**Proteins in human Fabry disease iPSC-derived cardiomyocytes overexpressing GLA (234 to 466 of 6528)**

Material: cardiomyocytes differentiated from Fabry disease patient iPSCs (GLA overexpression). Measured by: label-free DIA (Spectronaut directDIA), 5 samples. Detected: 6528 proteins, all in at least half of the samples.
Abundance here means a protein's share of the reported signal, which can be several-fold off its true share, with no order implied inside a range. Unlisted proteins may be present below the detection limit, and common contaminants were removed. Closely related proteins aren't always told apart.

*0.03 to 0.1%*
Gene,Protein name
ACBD6,Acyl-CoA-binding domain-containing protein 6
ACTN3,Alpha-actinin-3
ACTR1A,Alpha-centractin
AIFM1,"Apoptosis-inducing factor 1, mitochondrial"
AK1,Adenylate kinase isoenzyme 1
ALDH2,"Aldehyde dehydrogenase, mitochondrial"
APRT,Adenine phosphoribosyltransferase
ARCN1,Coatomer subunit delta
ARHGAP1,Rho GTPase-activating protein 1
ARL6IP5,PRA1 family protein 3
ARL8A,ADP-ribosylation factor-like protein 8A
ARPC2,Actin-related protein 2/3 complex subunit 2
ASAH1,Acid ceramidase
ATAD3A,ATPase family AAA domain-containing protein 3A
ATP1B3,Sodium/potassium-transporting ATPase subunit beta-3
ATP5F1C,"ATP synthase F(1) complex subunit gamma, mitochondrial"
ATP5PD,"ATP synthase peripheral stalk subunit d, mitochondrial"
ATP5PO,"ATP synthase peripheral stalk subunit OSCP, mitochondrial"
BAG3,BAG family molecular chaperone regulator 3
BGN,Biglycan
BSG,Basigin
CAND1,Cullin-associated NEDD8-dissociated protein 1
CAPN2,Calpain-2 catalytic subunit
CAPZA1,F-actin-capping protein subunit alpha-1
CCT3,T-complex protein 1 subunit gamma
CCT5,T-complex protein 1 subunit epsilon
CCT6A,T-complex protein 1 subunit zeta
CCT7,T-complex protein 1 subunit eta
CD99,CD99 antigen
CDH2,Cadherin-2
CIRBP,Cold-inducible RNA-binding protein
CNDP2,Cytosolic non-specific dipeptidase
CNN2,Calponin-2
COL4A1,Collagen alpha-1(IV) chain
COL6A3,Collagen alpha-3(VI) chain
COPE,Coatomer subunit epsilon
CORO1C,Coronin-1C
COTL1,Coactosin-like protein
COX4I1,"Cytochrome c oxidase subunit 4 isoform 1, mitochondrial"
COX5A,"Cytochrome c oxidase subunit 5A, mitochondrial"
COX7A2,"Cytochrome c oxidase subunit 7A2, mitochondrial"
CRYAB,Alpha-crystallin B chain
CSRP1,Cysteine and glycine-rich protein 1
CSRP3,Cysteine and glycine-rich protein 3
CTNNB1,Catenin beta-1
CTSB,Cathepsin B
CYB5R3,NADH-cytochrome b5 reductase 3
DBI,Acyl-CoA-binding protein
DCTN2,Dynactin subunit 2
DDOST,Dolichyl-diphosphooligosaccharide--protein glycosyltransferase 48 kDa subunit
DDT,D-dopachrome decarboxylase
DDX1,ATP-dependent RNA helicase DDX1
DDX17,Probable ATP-dependent RNA helicase DDX17
DDX3X,"Isoform of O00571, RNA helicase"
DECR1,"2,4-dienoyl-CoA reductase [(3E)-enoyl-CoA-producing], mitochondrial"
DHX9,ATP-dependent RNA helicase A
DLD,"Dihydrolipoyl dehydrogenase, mitochondrial"
DLST,"Dihydrolipoyllysine-residue succinyltransferase component of 2-oxoglutarate dehydrogenase complex, mitochondrial"
DPYSL2,Dihydropyrimidinase-related protein 2
DSTN,Destrin
DYNC1H1,Cytoplasmic dynein 1 heavy chain 1
EEF1A2,Elongation factor 1-alpha 2
EIF4H,Eukaryotic translation initiation factor 4H
ENO2,Gamma-enolase
ENO3,Beta-enolase
ERP29,Endoplasmic reticulum resident protein 29
ETFB,Electron transfer flavoprotein subunit beta
FABP5,Fatty acid-binding protein 5
FASN,Fatty acid synthase
FAU,"Isoform of P35544, 40S ribosomal protein S30"
FBLN1,Fibulin-1
FDPS,Farnesyl pyrophosphate synthase
FKBP10,Peptidyl-prolyl cis-trans isomerase FKBP10
GANAB,Neutral alpha-glucosidase AB
GLUD1,"Glutamate dehydrogenase 1, mitochondrial"
GOLT1B,Vesicle transport protein GOT1B
GOT2,"Aspartate aminotransferase, mitochondrial"
GPI,Glucose-6-phosphate isomerase
GSN,Gelsolin
H1-4,Histone H1.4
HADHA,"Trifunctional enzyme subunit alpha, mitochondrial"
HADHB,"Trifunctional enzyme subunit beta, mitochondrial"
HDLBP,"Isoform of Q00341, High density lipoprotein binding protein (Vigilin), isoform CRA_a"
HEXB,Beta-hexosaminidase subunit beta
HK1,Hexokinase-1
HNRNPA0,Heterogeneous nuclear ribonucleoprotein A0
HNRNPH3,Heterogeneous nuclear ribonucleoprotein H3
HNRNPM,Heterogeneous nuclear ribonucleoprotein M
HNRNPR,Heterogeneous nuclear ribonucleoprotein R
HNRNPU,Heterogeneous nuclear ribonucleoprotein U
HNRNPUL2,Heterogeneous nuclear ribonucleoprotein U-like protein 2
HSPE1,"10 kDa heat shock protein, mitochondrial"
IARS1,"Isoleucine--tRNA ligase, cytoplasmic"
IDH1,Isocitrate dehydrogenase [NADP] cytoplasmic
IDH3A,"Isocitrate dehydrogenase [NAD] subunit alpha, mitochondrial"
IQGAP1,Ras GTPase-activating-like protein IQGAP1
ISYNA1,Inositol-3-phosphate synthase 1
ITGB1,Integrin beta-1
KHSRP,Far upstream element-binding protein 2
KIF5B,Kinesin-1 heavy chain
KPNB1,Importin subunit beta-1
KRT7,"Keratin, type II cytoskeletal 7"
LAMC1,Laminin subunit gamma-1
LAMP2,Lysosome-associated membrane glycoprotein 2
LDB3,LIM domain-binding protein 3
LMAN2,Vesicular integral-membrane protein VIP36
LRPPRC,"Leucine-rich PPR motif-containing protein, mitochondrial"
LRRC59,Leucine-rich repeat-containing protein 59
LUM,Lumican
MAP1B,Microtubule-associated protein 1B
MFGE8,Lactadherin
MGST3,"Glutathione S-transferase 3, mitochondrial"
MRC2,C-type mannose receptor 2
MSN,Moesin
MYH6,Myosin-6
MYH8,Myosin-8
MYOZ2,Myozenin-2
NAP1L4,Nucleosome assembly protein 1-like 4
NARS1,"Asparagine--tRNA ligase, cytoplasmic"
NDUFS1,"NADH-ubiquinone oxidoreductase 75 kDa subunit, mitochondrial"
NPEPPS,Puromycin-sensitive aminopeptidase
NUP155,Nuclear pore complex protein Nup155
P4HA1,Prolyl 4-hydroxylase subunit alpha-1
P4HA2,Prolyl 4-hydroxylase subunit alpha-2
PABPC1,Polyadenylate-binding protein 1
PALLD,Palladin
PARK7,Parkinson disease protein 7
PC,"Pyruvate carboxylase, mitochondrial"
PCBP1,Poly(rC)-binding protein 1
PCBP2,Poly(rC)-binding protein 2
PDHA1,"Pyruvate dehydrogenase E1 component subunit alpha, somatic form, mitochondrial"
PDHB,"Pyruvate dehydrogenase E1 component subunit beta, mitochondrial"
PDIA4,Protein disulfide-isomerase A4
PEA15,Astrocytic phosphoprotein PEA-15
PEBP1,Phosphatidylethanolamine-binding protein 1
PGRMC2,Membrane-associated progesterone receptor component 2
PHB2,Prohibitin-2
PI4K2A,Phosphatidylinositol 4-kinase type 2-alpha
PKP2,Plakophilin-2
PLD3,5'-3' exonuclease PLD3
PLEC,Plectin
PLOD1,"Procollagen-lysine,2-oxoglutarate 5-dioxygenase 1"
PPP2R1A,Serine/threonine-protein phosphatase 2A 65 kDa regulatory subunit A alpha isoform
PRKCSH,"Isoform of P14314, Glucosidase 2 subunit beta"
PRMT1,Protein arginine N-methyltransferase 1
PSAP,Prosaposin
PSMB2,Proteasome subunit beta type-2
PTBP1,Polypyrimidine tract-binding protein 1
RAB11B,Ras-related protein Rab-11B
RAB1A,Ras-related protein Rab-1A
RAB2A,Ras-related protein Rab-2A
RAP1B,Ras-related protein Rap-1b
RARS1,"Arginine--tRNA ligase, cytoplasmic"
RBP1,"Isoform of P09455, Retinol binding protein 1, cellular"
RCN1,Reticulocalbin-1
RHOA,Transforming protein RhoA
RNH1,Ribonuclease inhibitor
RPL12,Large ribosomal subunit protein uL11
RPL13,Large ribosomal subunit protein eL13
RPL17,Large ribosomal subunit protein uL22
RPL19,Large ribosomal subunit protein eL19
RPL22,Large ribosomal subunit protein eL22
RPL26L1,Ribosomal protein uL24-like
RPL27,Large ribosomal subunit protein eL27
RPL3,Large ribosomal subunit protein uL3
RPL31,Large ribosomal subunit protein eL31
RPL5,Large ribosomal subunit protein uL18
RPL7,Large ribosomal subunit protein uL30
RPL7A,Large ribosomal subunit protein eL8
RPL9,Large ribosomal subunit protein uL6
RPN2,Dolichyl-diphosphooligosaccharide--protein glycosyltransferase subunit 2
RPS11,Small ribosomal subunit protein uS17
RPS12,Small ribosomal subunit protein eS12
RPS15A,Small ribosomal subunit protein uS8
RPS16,Small ribosomal subunit protein uS9
RPS2,Small ribosomal subunit protein uS5
RPS20,Small ribosomal subunit protein uS10
RPS5,Small ribosomal subunit protein uS7
RPS6,Small ribosomal subunit protein eS6
RPS8,Small ribosomal subunit protein eS8
RPSA,Small ribosomal subunit protein uS2
RRBP1,Ribosome-binding protein 1
RTN4,Reticulon-4
S100A6,Protein S100-A6
SARS1,"Serine--tRNA ligase, cytoplasmic"
SCD,Stearoyl-CoA desaturase
SEC24C,Protein transport protein Sec24C
SEC31A,Protein transport protein Sec31A
SEPTIN11,Septin-11
SERBP1,SERPINE1 mRNA-binding protein 1
SERPINB6,Serpin B6
SFPQ,"Splicing factor, proline- and glutamine-rich"
SH3BGRL3,SH3 domain-binding glutamic acid-rich-like protein 3
SLC25A6,ADP/ATP translocase 3
SLC8A1,Sodium/calcium exchanger 1
SND1,Staphylococcal nuclease domain-containing protein 1
SOD2,"Superoxide dismutase [Mn], mitochondrial"
SPARC,SPARC
SRM,Spermidine synthase
SRSF3,Serine/arginine-rich splicing factor 3
SRSF7,Serine/arginine-rich splicing factor 7
SSR1,Translocon-associated protein subunit alpha
SSR4,Translocon-associated protein subunit delta
STIP1,Stress-induced-phosphoprotein 1
STMN1,Stathmin
SUB1,Activated RNA polymerase II transcriptional coactivator p15
SYNE1,Nesprin-1
SYNPO2L,Synaptopodin 2-like protein
TAF15,TATA-binding protein-associated factor 2N
TARS1,"Threonine--tRNA ligase 1, cytoplasmic"
TCP1,T-complex protein 1 subunit alpha
TGFBI,Transforming growth factor-beta-induced protein ig-h3
THY1,Thy-1 membrane glycoprotein
TKT,Transketolase
TMED9,Transmembrane emp24 domain-containing protein 9
TNC,Tenascin
TPD52L2,Tumor protein D54
TRIM28,Transcription intermediary factor 1-beta
TUBA4A,Tubulin alpha-4A chain
TUFM,"Elongation factor Tu, mitochondrial"
U2AF2,Splicing factor U2AF 65 kDa subunit
UBA1,Ubiquitin-like modifier-activating enzyme 1
UBE2L3,Ubiquitin-conjugating enzyme E2 L3
UBN2,Ubinuclein-2
UGDH,UDP-glucose 6-dehydrogenase
USO1,General vesicular transport factor p115
USP5,Ubiquitin carboxyl-terminal hydrolase 5
VAT1,Synaptic vesicle membrane protein VAT-1 homolog
VDAC3,Non-selective voltage-gated ion channel VDAC3
XRCC5,X-ray repair cross-complementing protein 5
YARS1,"Tyrosine--tRNA ligase, cytoplasmic"
YWHAB,14-3-3 protein beta/alpha
YWHAG,14-3-3 protein gamma